## Hypsibius exemplaris BV898_01259 – Transmembrane 9 superfamily member

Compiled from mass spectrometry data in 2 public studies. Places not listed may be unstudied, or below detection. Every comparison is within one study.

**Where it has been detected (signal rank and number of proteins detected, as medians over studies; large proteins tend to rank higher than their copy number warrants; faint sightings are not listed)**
- whole organism; #1300 of 2700 (1 study)
- whole body; #1200 of 2000 (1 study)

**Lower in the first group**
- whole adult Hypsibius exemplaris tardigrades; 500 Gy gamma irradiation with 18 h recovery vs untreated: 2.1x (n=3)